== Broad-specificity linear acyl-CoA dehydrogenase FadE5 (fadE5) in Mycobacterium tuberculosis ==

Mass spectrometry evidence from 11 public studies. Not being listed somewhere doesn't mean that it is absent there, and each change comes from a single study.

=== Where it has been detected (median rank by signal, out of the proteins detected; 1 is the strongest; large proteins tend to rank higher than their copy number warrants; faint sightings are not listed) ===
• cultured cells	no. 340 of 2100 (10 studies, middle half 110 to 670)

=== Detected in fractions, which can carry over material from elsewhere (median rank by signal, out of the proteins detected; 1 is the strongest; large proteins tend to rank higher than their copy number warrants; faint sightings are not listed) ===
• cultured cells, culture medium	no. 200 of 780 (1 study)

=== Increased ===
• zinc-limited vs zinc-replete medium, in Mycobacterium tuberculosis H37Rv cultures in Sauton's medium: 3.5-fold (n=3)
• corramycin (0.125x MIC, 5 d) vs DMSO, in Mycobacterium tuberculosis H37Ra cells grown in 7H9 medium with OADC: 1.8-fold (n=4)